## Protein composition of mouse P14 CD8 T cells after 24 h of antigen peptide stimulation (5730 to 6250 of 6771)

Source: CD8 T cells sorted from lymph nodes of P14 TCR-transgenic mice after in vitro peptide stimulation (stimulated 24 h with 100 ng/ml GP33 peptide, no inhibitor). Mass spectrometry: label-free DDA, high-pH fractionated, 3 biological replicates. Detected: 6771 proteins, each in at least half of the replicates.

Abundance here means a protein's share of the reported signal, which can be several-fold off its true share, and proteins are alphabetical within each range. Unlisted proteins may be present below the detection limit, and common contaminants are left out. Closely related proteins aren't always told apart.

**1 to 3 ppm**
Abca3 Phospholipid-transporting ATPase ABCA3
Abcb10 ATP-binding cassette sub-family B member 10, mitochondrial
Abcb6 ATP-binding cassette sub-family B member 6
Abcg2 Broad substrate specificity ATP-binding cassette transporter ABCG2
Abcg3 ATP-binding cassette sub-family G member 3
Abhd17b Alpha/beta hydrolase domain-containing protein 17B
Abl2 Tyrosine-protein kinase ABL2
Acad11 Acyl-CoA dehydrogenase family member 11
Acbd5 Acyl-CoA-binding domain-containing protein 5
Acox1 Peroxisomal acyl-coenzyme A oxidase 1
Adap1 ArfGAP with dual PH domains 1
Adss1 Adenylosuccinate synthetase isozyme 1
Aff4 AF4/FMR2 family member 4
Afg1l AFG1-like ATPase
Agap3 Arf-GAP with GTPase, ANK repeat and PH domain-containing protein 3
Aggf1 Angiogenic factor with G patch and FHA domains 1
Ahdc1 Transcription factor Gibbin
Aktip AKT-interacting protein
Alg13 UDP-N-acetylglucosamine transferase subunit ALG13
Alkbh4 Alpha-ketoglutarate-dependent dioxygenase alkB homolog 4
Alms1 Centrosome-associated protein ALMS1
Alpl Alkaline phosphatase, tissue-nonspecific isozyme
Als2 Alsin
Ankrd39 Ankyrin repeat domain-containing protein 39
Ankrd40 Ankyrin repeat domain-containing protein 40
Ap4b1 AP-4 complex subunit beta-1
Ap4m1 AP-4 complex subunit mu-1
Aplf Aprataxin and PNK-like factor
Apobr Apolipoprotein B receptor
Arhgap31 Rho GTPase-activating protein 31
Ark2n Protein ARK2N
Arl2bp ADP-ribosylation factor-like protein 2-binding protein
Arl5a ADP-ribosylation factor-like protein 5A
Arl6 ADP-ribosylation factor-like protein 6
Armc9 LisH domain-containing protein ARMC9
Arpp19 cAMP-regulated phosphoprotein 19
Arsa Arylsulfatase A
Asnsd1 Asparagine synthetase domain-containing protein 1
Atf2 Cyclic AMP-dependent transcription factor ATF-2
Atg101 Autophagy-related protein 101
Atg4a Cysteine protease ATG4A
Axin1 Axin-1
B3glct Beta-1,3-glucosyltransferase
Banp Protein BANP
Batf Basic leucine zipper transcriptional factor ATF-like
Baz2b Bromodomain adjacent to zinc finger domain protein 2B
Bcdin3d RNA 5'-monophosphate methyltransferase
Bcorl1 BCL-6 corepressor-like protein 1
Bet1 BET1 homolog
Bfar Bifunctional apoptosis regulator
Birc3 Baculoviral IAP repeat-containing protein 3
Bltp1 Bridge-like lipid transfer protein family member 1
Bmi1 Polycomb complex protein BMI-1
Bola1 BolA-like protein 1
Bola3 BolA-like protein 3
Bsdc1 BSD domain-containing protein 1
Btbd9 BTB/POZ domain-containing protein 9
Btg1 Protein BTG1
Ca2 Carbonic anhydrase 2
Calcrl Calcitonin gene-related peptide type 1 receptor
Calhm6 Calcium homeostasis modulator protein 6
Camlg Guided entry of tail-anchored proteins factor CAMLG
Capn15 Calpain-15
Ccdc117 Coiled-coil domain-containing protein 117
Ccdc167 Coiled-coil domain-containing protein 167
Ccdc69 Coiled-coil domain-containing protein 69
Ccdc91 Coiled-coil domain-containing protein 91
Ccnb2 G2/mitotic-specific cyclin-B2
Ccne2 G1/S-specific cyclin-E2
Cd160 CD160 antigen
Cd27 CD27 antigen
Cd37 Leukocyte antigen CD37
Cdc37l1 Hsp90 co-chaperone Cdc37-like 1
Cdca4 Cell division cycle-associated protein 4
Cdin1 CDAN1-interacting nuclease 1
Cdt1 DNA replication factor Cdt1
Cenpi Centromere protein I
Cenpp Centromere protein P
Cenpt Centromere protein T
Cep131 Centrosomal protein of 131 kDa
Cep162 Centrosomal protein of 162 kDa
Cep44 Centrosomal protein of 44 kDa
Cep78 Centrosomal protein of 78 kDa
Cep83 Centrosomal protein of 83 kDa
Cers5 Ceramide synthase 5
Cfap418 Cilia- and flagella-associated protein 418
Cfap97 Cilia- and flagella-associated protein 97
Chac2 Putative glutathione-specific gamma-glutamylcyclotransferase 2
Chchd1 Small ribosomal subunit protein mS37
Chchd4 Mitochondrial intermembrane space import and assembly protein 40
Chfr E3 ubiquitin-protein ligase CHFR
Chst11 Carbohydrate sulfotransferase 11
Ciao2a Cytosolic iron-sulfur assembly component 2A
Clcn5 H(+)/Cl(-) exchange transporter 5
Clk2 Dual specificity protein kinase CLK2
Cln5 Bis(monoacylglycero)phosphate synthase CLN5
Cluap1 Clusterin-associated protein 1
Cnnm4 Metal transporter CNNM4
Cnst Consortin
Commd5 COMM domain-containing protein 5
Coq8b Atypical kinase COQ8B, mitochondrial
Cpd Carboxypeptidase D
Cramp1 Protein cramped-like
Cript Cysteine-rich PDZ-binding protein
Crlf2 Cytokine receptor-like factor 2
Crtc3 CREB-regulated transcription coactivator 3
Csnk1e Casein kinase I isoform epsilon
Csnk1g3 Casein kinase I isoform gamma-3
Cspp1 Centrosome and spindle pole associated protein 1
Ctbs Di-N-acetylchitobiase
Ctdsp1 Carboxy-terminal domain RNA polymerase II polypeptide A small phosphatase 1
Ctsw Cathepsin W
Cyth2 Cytohesin-2
Dapp1 Dual adapter for phosphotyrosine and 3-phosphotyrosine and 3-phosphoinositide
Deaf1 Deformed epidermal autoregulatory factor 1 homolog
Dennd3 DENN domain-containing protein 3
Dgke Diacylglycerol kinase epsilon
Dipk1a Divergent protein kinase domain 1A
Dmac2 Distal membrane-arm assembly complex protein 2
Dnaaf2 Protein kintoun
Dnajb2 DnaJ homolog subfamily B member 2
Dnajc19 Mitochondrial import inner membrane translocase subunit TIM14
Dpy19l3 Protein C-mannosyl-transferase DPY19L3
Dtnb Dystrobrevin beta
Dtx2 Probable E3 ubiquitin-protein ligase DTX2
Dusp22 Dual specificity protein phosphatase 22
Dusp5 Dual specificity protein phosphatase
Dym Dymeclin
Dzip3 E3 ubiquitin-protein ligase DZIP3
Ears2 Nondiscriminating glutamyl-tRNA synthetase EARS2, mitochondrial
Edem2 ER degradation-enhancing alpha-mannosidase-like protein 2
Eef2k Eukaryotic elongation factor 2 kinase
Egr1 Early growth response protein 1
Eif1b Eukaryotic translation initiation factor 1b
Eif4e3 Eukaryotic translation initiation factor 4E type 3
Epc2 Enhancer of polycomb homolog 2
Ercc5 DNA excision repair protein ERCC-5
Esrra Steroid hormone receptor ERR1
Exd2 Exonuclease 3'-5' domain-containing protein 2
Extl3 Exostosin-like 3
F8a1 40-kDa huntingtin-associated protein
Fam120c Constitutive coactivator of PPAR-gamma-like protein 2
Fam193b Protein FAM193B
Fam234a Protein FAM234A
Fam234b Protein FAM234B
Fan1 Fanconi-associated nuclease 1
Fanca Fanconi anemia group A protein homolog
Fancl E3 ubiquitin-protein ligase FANCL
Fancm Fanconi anemia group M protein homolog
Fars2 Phenylalanine--tRNA ligase, mitochondrial
Fastkd1 FAST kinase domain-containing protein 1, mitochondrial
Fastkd3 FAST kinase domain-containing protein 3, mitochondrial
Fbrs Probable fibrosin-1
Fbxl15 F-box/LRR-repeat protein 15
Fbxl3 F-box/LRR-repeat protein 3
Fbxo21 F-box only protein 21
Fbxo33 F-box only protein 33
Fem1c Protein fem-1 homolog C
Ferry3 FERRY endosomal RAB5 effector complex subunit 3
Filip1l Filamin A-interacting protein 1-like
Flywch1 FLYWCH-type zinc finger-containing protein 1
Foxn3 Forkhead box protein N3
Fxn Frataxin, mitochondrial
Galnt12 Polypeptide N-acetylgalactosaminyltransferase 12
Galnt3 Polypeptide N-acetylgalactosaminyltransferase 3
Ganc Neutral alpha-glucosidase C
Gba2 Non-lysosomal glucosylceramidase
Gfod1 Glucose-fructose oxidoreductase domain-containing protein 1
Ggta1 N-acetyllactosaminide alpha-1,3-galactosyltransferase
Glyctk Glycerate kinase
Golm2 Protein GOLM2
Gpbp1l1 Vasculin-like protein 1
Gpr89 Golgi pH regulator
Gprasp3 G protein-coupled receptor associated sorting protein 3
Gprin3 G protein-regulated inducer of neurite outgrowth 3
Gstcd Glutathione S-transferase C-terminal domain-containing protein
Gtf2ird1 General transcription factor II-I repeat domain-containing protein 1
Hace1 E3 ubiquitin-protein ligase HACE1
Haspin Serine/threonine-protein kinase haspin
Hdac8 Histone deacetylase 8
Heatr5a HEAT repeat-containing protein 5A
Heca Hdc homolog, cell cycle regulator
Hectd4 HECT domain E3 ubiquitin protein ligase 4
Heg1 Protein HEG homolog 1
Herpud1 Homocysteine-responsive endoplasmic reticulum-resident ubiquitin-like domain member 1 protein
Hid1 Protein HID1
Hlcs Biotin--protein ligase
Homer1 Homer protein homolog 1
Idnk Probable gluconokinase
Ifih1 Interferon-induced helicase C domain-containing protein 1
Ifit2 Interferon-induced protein with tetratricopeptide repeats 2
Ikzf5 Zinc finger protein Pegasus
Il15ra Interleukin-15 receptor subunit alpha
Il1rap Interleukin-1 receptor accessory protein
Il6st Interleukin-6 receptor subunit beta
Ilrun Protein ILRUN
Ing2 Inhibitor of growth protein 2
Iqcb1 IQ calmodulin-binding motif-containing protein 1
Iqgap3 IQ motif containing GTPase activating protein 3
Irak2 Interleukin-1 receptor-associated kinase-like 2
Irs2 Insulin receptor substrate 2
Isg20 Interferon-stimulated gene 20 kDa protein
Itpripl1 Inositol 1,4,5-trisphosphate receptor-interacting protein-like 1
Jarid2 Protein Jumonji
Josd1 Josephin-1
Jtb Protein JTB
Kcnq5 Potassium voltage-gated channel subfamily KQT member 5
Kif3a Kinesin-like protein KIF3A
Kif7 Kinesin-like protein KIF7
Klhdc3 Kelch domain-containing protein 3
Klhl11 Kelch-like protein 11
Klhl12 Kelch-like protein 12
Klhl7 Kelch-like protein 7
Kmt2e Inactive histone-lysine N-methyltransferase 2E
Lamc1 Laminin subunit gamma-1
Lamtor5 Ragulator complex protein LAMTOR5
Laptm5 Lysosomal-associated transmembrane protein 5
Leng1 Leukocyte receptor cluster member 1 homolog
Lime1 Lck-interacting transmembrane adapter 1
Lin37 Protein lin-37 homolog
Lman2l VIP36-like protein
Lmf2 Lipase maturation factor 2
Lmtk2 Serine/threonine-protein kinase LMTK2
Lnx2 Ligand of Numb protein X 2
Lrig1 Leucine-rich repeats and immunoglobulin-like domains protein 1
Lrrc1 Leucine-rich repeat-containing protein 1
Lrrc42 Leucine-rich repeat-containing protein 42
Lyrm4 LYR motif-containing protein 4
Map3k11 Mitogen-activated protein kinase kinase kinase 11
Map3k8 Mitogen-activated protein kinase kinase kinase 8
Map9 Microtubule-associated protein 9
Mapk6 Mitogen-activated protein kinase 6
Marcks Myristoylated alanine-rich C-kinase substrate
Maskbp3 Multiple ankyrin repeats single KH domain binding protein 3
Mbd4 Methyl-CpG-binding domain protein 4
Mbnl3 Muscleblind-like protein 3
Mcee Methylmalonyl-CoA epimerase, mitochondrial
Mdm1 Nuclear protein MDM1
Meak7 MTOR-associated protein MEAK7
Med28 Mediator of RNA polymerase II transcription subunit 28
Mef2a Myocyte-specific enhancer factor 2A
Mef2d Myocyte-specific enhancer factor 2D
Mettl9 Protein-L-histidine N-pros-methyltransferase
Mfge8 Lactadherin
Mgat5 Alpha-1,6-mannosylglycoprotein 6-beta-N-acetylglucosaminyltransferase A
Mib2 E3 ubiquitin-protein ligase MIB2
Micos13 MICOS complex subunit MIC13
Mier2 Mesoderm induction early response protein 2
Mier3 Mesoderm induction early response protein 3
Miga1 Mitoguardin 1
Mknk2 MAP kinase-interacting serine/threonine-protein kinase 2
Mlkl Mixed lineage kinase domain-like protein
Mllt3 Protein AF-9
Mlxip MLX-interacting protein
Mns1 Meiosis-specific nuclear structural protein 1
Mon1b Vacuolar fusion protein MON1 homolog B
Mpg DNA-3-methyladenine glycosylase
Mppe1 Metallophosphoesterase 1
Mrtfa Myocardin-related transcription factor A
Msl2 E3 ubiquitin-protein ligase MSL2
Mtatp8 ATP synthase F(0) complex subunit 8
Mterf4 Transcription termination factor 4, mitochondrial
Mtmr14 Phosphatidylinositol-3,5-bisphosphate 3-phosphatase MTMR14
Mus81 Structure-specific endonuclease subunit MUS81
Mutyh Adenine DNA glycosylase
Myo9a Unconventional myosin-IXa
N4bp1 NEDD4-binding protein 1
N4bp2l2 NEDD4-binding protein 2-like 2
Nagk N-acetyl-D-glucosamine kinase
Narf Nuclear prelamin A recognition factor
Nbr1 Next to BRCA1 gene 1 protein
Nckap5l Nck-associated protein 5-like
Ncoa1 Nuclear receptor coactivator 1
Nde1 Nuclear distribution protein nudE homolog 1
Ndst1 Bifunctional heparan sulfate N-deacetylase/N-sulfotransferase 1
Ndufa7 NADH dehydrogenase [ubiquinone] 1 alpha subcomplex subunit 7
Necap1 Adaptin ear-binding coat-associated protein 1
Neil3 Endonuclease 8-like 3
Nek6 Serine/threonine-protein kinase Nek6
Nemp2 Nuclear envelope integral membrane protein 2
Nhej1 Non-homologous end-joining factor 1
Nos2 Nitric oxide synthase, inducible
Nr4a1 Nuclear receptor subfamily 4 group A member 1
Nsun6 tRNA (cytosine(72)-C(5))-methyltransferase NSUN6
Ocrl Inositol polyphosphate 5-phosphatase OCRL
Ogg1 N-glycosylase/DNA lyase
Oma1 Metalloendopeptidase OMA1, mitochondrial
P3h1 Prolyl 3-hydroxylase 1
Palb2 Partner and localizer of BRCA2
Patz1 POZ (BTB) and AT hook-containing zinc finger 1
Pbxip1 Pre-B-cell leukemia transcription factor-interacting protein 1
Pced1b PC-esterase domain-containing protein 1B
Pcgf6 Polycomb group RING finger protein 6
Pctp Phosphatidylcholine transfer protein
Pde4dip Myomegalin
Pdlim7 PDZ and LIM domain protein 7
Pdzd11 PDZ domain-containing protein 11
Pex10 Peroxisome biogenesis factor 10
Pgap1 GPI inositol-deacylase
Pgs1 CDP-diacylglycerol--glycerol-3-phosphate 3-phosphatidyltransferase, mitochondrial
Phf20 PHD finger protein 20
Phkb Phosphorylase b kinase regulatory subunit beta
Pias2 E3 SUMO-protein ligase PIAS2
Piezo1 Piezo-type mechanosensitive ion channel component 1
Pigb GPI alpha-1,2-mannosyltransferase 3
Pimreg Protein PIMREG
Pip4p1 Type 1 phosphatidylinositol 4,5-bisphosphate 4-phosphatase
Pitpnm2 Membrane-associated phosphatidylinositol transfer protein 2
Plcb3 1-phosphatidylinositol 4,5-bisphosphate phosphodiesterase beta-3
Pnpla7 Patatin-like phospholipase domain-containing protein 7
Poc1a POC1 centriolar protein homolog A
Poc1b POC1 centriolar protein homolog B
Polr2d DNA-directed RNA polymerase II subunit RPB4
Polr3k DNA-directed RNA polymerase III subunit RPC10
Pop5 Ribonuclease P/MRP protein subunit POP5
Ppfibp1 Liprin-beta-1
Ppic Peptidyl-prolyl cis-trans isomerase C
Ppm1l Protein phosphatase 1L
Ppp1r13b Apoptosis-stimulating of p53 protein 1
Prdm15 PR domain zinc finger protein 15
Prelid2 PRELI domain-containing protein 2
Prickle1 Prickle-like protein 1
Prkx cAMP-dependent protein kinase catalytic subunit PRKX
Prr12 Proline-rich protein 12
Ptdss1 Phosphatidylserine synthase 1
Ptk2 Focal adhesion kinase 1
Ptpmt1 Phosphatidylglycerophosphatase and protein-tyrosine phosphatase 1
Ptrh1 Probable peptidyl-tRNA hydrolase
Ptrhd1 Putative peptidyl-tRNA hydrolase PTRHD1
Pygl Glycogen phosphorylase, liver form
Q9CRW3 UPF0538 protein C2orf76 homolog
Q9CYI0 Protein Njmu-R1
Qser1 Glutamine and serine-rich protein 1
Rab32 Ras-related protein Rab-32
Rab33b Ras-related protein Rab-33B
Rab43 Ras-related protein Rab-43
Rab6b Ras-related protein Rab-6B
Rabl3 Rab-like protein 3
Ralgapa2 Ral GTPase-activating protein subunit alpha-2
Ralgps2 Ras-specific guanine nucleotide-releasing factor RalGPS2
Rasgrp1 RAS guanyl-releasing protein 1
Rbm12b2 RNA-binding protein 12B-B
Rbsn Rabenosyn-5
Rcbtb2 RCC1 and BTB domain-containing protein 2
Rce1 CAAX prenyl protease 2
Rdh12 Retinol dehydrogenase 12
Resf1 Retroelement silencing factor 1
Rev1 DNA repair protein REV1
Rex1bd Required for excision 1-B domain-containing protein
Rflnb Refilin-B
Rgs19 Regulator of G-protein signaling 19
Rnf13 E3 ubiquitin-protein ligase RNF13
Rnf138 E3 ubiquitin-protein ligase RNF138
Rnf168 E3 ubiquitin-protein ligase RNF168
Rnf187 E3 ubiquitin-protein ligase RNF187
Rnf220 E3 ubiquitin-protein ligase Rnf220
Rnf8 E3 ubiquitin-protein ligase RNF8
RO60 RNA-binding protein Ro60
Rpp21 Ribonuclease P protein subunit p21
Rps6kb2 Ribosomal protein S6 kinase beta-2
Rrad GTP-binding protein RAD
Rras Ras-related protein R-Ras
Rrm2b Ribonucleoside-diphosphate reductase subunit M2 B
Rubcn Run domain Beclin-1-interacting and cysteine-rich domain-containing protein
S100a13 Protein S100-A13
S100a9 Protein S100-A9
Scap Sterol regulatory element-binding protein cleavage-activating protein
Sdcbp2 Syntenin-2
Sec22a Vesicle-trafficking protein SEC22a
Sec24d SEC24 homolog D, COPII coat complex component
Senp2 Sentrin-specific protease 2
Sergef Secretion-regulating guanine nucleotide exchange factor
Serhl Serine hydrolase-like protein
Sesn3 Sestrin-3
Setd1b Histone-lysine N-methyltransferase SETD1B
Sgk3 Serine/threonine-protein kinase Sgk3
Sgpp1 Sphingosine-1-phosphate phosphatase 1
Sh3bp2 SH3 domain-binding protein 2
Sh3pxd2a SH3 and PX domain-containing protein 2A
Sh3rf1 E3 ubiquitin-protein ligase SH3RF1
Shpk Sedoheptulokinase
Sidt1 SID1 transmembrane family member 1
Sik1 Serine/threonine-protein kinase SIK1
Simc1 SUMO-interacting motif-containing protein 1
Sla Src-like-adapter
Slc19a1 Reduced folate transporter
Slc1a4 Neutral amino acid transporter A
Slc25a15 Mitochondrial ornithine transporter 1
Slc25a25 Mitochondrial adenyl nucleotide antiporter SLC25A25
Slc25a33 Solute carrier family 25 member 33
Slc30a1 Proton-coupled zinc antiporter SLC30A1
Slc30a9 Proton-coupled zinc antiporter SLC30A9, mitochondrial
Slc31a1 High affinity copper uptake protein 1
Slc33a1 Acetyl-coenzyme A transporter 1
Slc35a1 CMP-sialic acid transporter
Slc35e1 Solute carrier family 35 member E1
Slc39a6 Zinc transporter ZIP6
Slc5a6 Sodium-dependent multivitamin transporter
Slc9a1 Sodium/hydrogen exchanger 1
Slf2 SMC5-SMC6 complex localization factor protein 2
Slx4 Structure-specific endonuclease subunit SLX4
Slx4ip Protein SLX4IP
Smcr8 Guanine nucleotide exchange protein SMCR8
Smpd2 Sphingomyelin phosphodiesterase 2
Smyd4 Protein-lysine N-methyltransferase SMYD4
Snapc1 snRNA-activating protein complex subunit 1
Snx4 Sorting nexin-4
Spata2 Spermatogenesis-associated protein 2
Spats2 Spermatogenesis-associated serine-rich protein 2
Spc24 Kinetochore protein Spc24
Spidr DNA repair-scaffolding protein
Spns1 Protein spinster homolog 1
Sprtn DNA-dependent metalloprotease SPRTN
Spryd3 SPRY domain containing 3
Srf Serum response factor
Srgap3 SLIT-ROBO Rho GTPase-activating protein 3
St3gal4 CMP-N-acetylneuraminate-beta-galactosamide-alpha-2,3-sialyltransferase 4
Stk11ip Serine/threonine-protein kinase 11-interacting protein
Stx2 Syntaxin-2
Supt20h Transcription factor SPT20 homolog
Swt1 Transcriptional protein SWT1
Szt2 KICSTOR complex protein SZT2
Tada2b Transcriptional adapter
Taf1d TATA box-binding protein-associated factor RNA polymerase I subunit D
Taf4b Transcription initiation factor TFIID subunit 4B
Taf9 Transcription initiation factor TFIID subunit 9
Talpid3 Protein TALPID3
Tango2 Transport and Golgi organization 2 homolog
Tbc1d22b TBC1 domain family, member 22B
Tcf19 Transcription factor 19-like protein
Tefm Transcription elongation factor, mitochondrial
Tep1 Telomerase protein component 1
Terf1 Telomeric repeat-binding factor 1
Tgfbr2 TGF-beta receptor type-2
Thap11 THAP domain-containing protein 11
Tiam1 Rho guanine nucleotide exchange factor TIAM1
Timm8a1 Mitochondrial import inner membrane translocase subunit Tim8 A
Timm9 Mitochondrial import inner membrane translocase subunit Tim9
Tinf2 TERF1-interacting nuclear factor 2
Tmed8 Protein TMED8
Tmem120a Transmembrane protein 120A
Tmem131 Transmembrane protein 131
Tmem42 Transmembrane protein 42
Tmem62 Transmembrane protein 62
Tmem68 DGAT1/2-independent enzyme synthesizing storage lipids
Tmub1 Transmembrane and ubiquitin-like domain-containing protein 1
Tnfrsf1b Tumor necrosis factor receptor superfamily member 1B
Tnk2 Activated CDC42 kinase 1
Togaram1 TOG array regulator of axonemal microtubules protein 1
Topors E3 ubiquitin-protein ligase Topors
Tor1aip2 Torsin-1A-interacting protein 2
Tor3a Torsin-3A
Tpd52 Tumor protein D52
Tpk1 Thiamine pyrophosphokinase 1
Tpm1 Tropomyosin alpha-1 chain
Trappc1 Trafficking protein particle complex subunit 1
Trim26 Tripartite motif-containing protein 26
Trit1 tRNA dimethylallyltransferase
Troap Tastin
Trpm7 Transient receptor potential cation channel subfamily M member 7
Trub2 Pseudouridylate synthase TRUB2, mitochondrial
Tsc22d2 TSC22 domain family protein 2
Tsen15 tRNA-splicing endonuclease subunit Sen15
Ttc21b Tetratricopeptide repeat protein 21B
Ttc32 Tetratricopeptide repeat protein 32
Ttc7b Tetratricopeptide repeat protein 7B
Ttc9c Tetratricopeptide repeat protein 9C
Tusc2 Tumor suppressor candidate 2
Tusc3 Dolichyl-diphosphooligosaccharide--protein glycosyltransferase subunit TUSC3
Txk Tyrosine-protein kinase TXK
Txnl4b Thioredoxin-like protein 4B
Tysnd1 Peroxisomal leader peptide-processing protease
Ube2g2 Ubiquitin-conjugating enzyme E2 G2
Ube2q2 Ubiquitin-conjugating enzyme E2 Q2
Ube2w Ubiquitin-conjugating enzyme E2 W
Ube3d E3 ubiquitin-protein ligase E3D
Uevld Ubiquitin-conjugating enzyme E2 variant 3
Ugcg Ceramide glucosyltransferase
Usp11 Ubiquitin carboxyl-terminal hydrolase 11
Uvssa UV-stimulated scaffold protein A
Vav2 Guanine nucleotide exchange factor VAV2
Vcf1 VCP nuclear cofactor family member 1
Vezt Vezatin
Vhl von Hippel-Lindau disease tumor suppressor
Vps37a Vacuolar protein sorting-associated protein 37A
Vps37b Vacuolar protein sorting-associated protein 37B
Wasl Actin nucleation-promoting factor WASL
Wdr47 WD repeat-containing protein 47
Wdr53 WD repeat-containing protein 53
Wdr81 WD repeat-containing protein 81
Wee1 Wee1-like protein kinase
Xaf1 XIAP-associated factor 1
Yipf6 Protein YIPF6
Zbed4 Zinc finger BED domain-containing protein 4
Zbed6 Zinc finger BED domain-containing protein 6
Zbtb14 Zinc finger and BTB domain-containing protein 14
Zbtb43 Zinc finger and BTB domain-containing protein 43
Zc3h12a Endoribonuclease ZC3H12A
Zc3hav1l Zinc finger CCCH-type antiviral protein 1-like
Zdhhc17 Palmitoyltransferase ZDHHC17
Zdhhc18 Palmitoyltransferase ZDHHC18
Zdhhc6 Palmitoyltransferase ZDHHC6
Zer1 Protein zer-1 homolog
Zfand2b AN1-type zinc finger protein 2B
Zfp646 Zinc finger protein 646
Zfyve1 Zinc finger FYVE domain-containing protein 1
Zgrf1 5'-3' DNA helicase ZGRF1
Zhx3 Zinc fingers and homeoboxes protein 3
Zkscan1 Zinc finger protein with KRAB and SCAN domains 1
Zmiz1 Zinc finger MIZ domain-containing protein 1
Zmynd19 Zinc finger MYND domain-containing protein 19
Znf296 Zinc finger protein 296
Znf319 Zinc finger protein 319
Znf335 Zinc finger protein 335
Znf367 Zinc finger protein 367
Znf687 Zinc finger protein 687
Znf827 Zinc finger protein 827
Znhit1 Zinc finger HIT domain-containing protein 1
Znrf2 E3 ubiquitin-protein ligase ZNRF2
Zscan21 Zinc finger and SCAN domain-containing protein 21
Zswim8 Zinc finger SWIM domain-containing protein 8